**Os02g0245000 (Os02g0245000 protein) in Oryza sativa**

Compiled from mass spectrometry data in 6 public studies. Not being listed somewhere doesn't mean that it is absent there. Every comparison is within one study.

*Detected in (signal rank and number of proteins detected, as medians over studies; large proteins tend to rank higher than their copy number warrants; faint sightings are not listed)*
* cultured cells | no. 570 of 1900 (1 study)
* seedling | no. 1700 of 4200 (1 study)
* leaf | no. 2400 of 7700 (4 studies, 1200 to 5500)

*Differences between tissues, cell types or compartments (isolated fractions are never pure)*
* seed vs leaf, in Oryza sativa: 2.6× lower (n=3)